## NUP188, Nucleoporin NUP188, Gallus gallus [A0A8V1A9R3]

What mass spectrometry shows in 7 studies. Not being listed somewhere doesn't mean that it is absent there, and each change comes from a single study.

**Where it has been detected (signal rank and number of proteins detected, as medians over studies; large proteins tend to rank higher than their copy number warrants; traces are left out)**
- DT40 cells  #1400 of 5100 (2 studies, 1100 to 1600)
- bursa of Fabricius (Gallus gallus with Reticuloendotheliosis virus)  #1800 of 5600 (1 study)
- chondrogenic micromass culture  #2100 of 5900 (1 study)
- liver  #2300 of 5300 (1 study)
- midbrain  #3000 of 5800 (1 study)
- brain  #4200 of 6300 (1 study)

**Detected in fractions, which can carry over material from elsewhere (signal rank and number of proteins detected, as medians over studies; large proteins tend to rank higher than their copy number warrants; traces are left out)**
- DT40 cells, chromatin  #1000 of 4200 (1 study)